Title: G.max mRNA from stress-induced gene (H4) (H4) in Glycine max

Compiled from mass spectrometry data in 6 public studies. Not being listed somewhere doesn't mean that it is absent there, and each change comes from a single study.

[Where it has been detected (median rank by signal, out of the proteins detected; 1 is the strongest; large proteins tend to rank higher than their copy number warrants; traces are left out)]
root	#150 of 5500 (1 study)
alternative protein food	#450 of 4300 (1 study)
seed	#650 of 3500 (1 study)
leaf	#910 of 1900 (3 studies, 68 to 1000)

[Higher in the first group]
low phosphate vs high phosphate, in first trifoliate leaves of soybean (Williams 82) seedlings grown hydroponically: 2-fold (n=3)